# PA14_61960, Uncharacterized protein, Pseudomonas aeruginosa

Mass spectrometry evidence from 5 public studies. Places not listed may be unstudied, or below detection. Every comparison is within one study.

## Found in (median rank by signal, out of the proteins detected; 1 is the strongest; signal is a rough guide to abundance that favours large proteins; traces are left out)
- cultured cells — rank 1700 of 2700 (3 studies, 820 to 1800)

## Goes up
- nutrient-replete growth vs 48 h nitrogen starvation [Pseudomonas aeruginosa UCBPP-PA14 cells in MOPS minimal medium]: 6.2-fold (n=4)
- 3 h vs 1 h of growth [Pseudomonas aeruginosa PA14 liquid cultures]: 1.5-fold (n=4)

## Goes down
- 10 h vs 1 h of growth [Pseudomonas aeruginosa PA14 liquid cultures]: 1.6-fold (n=4)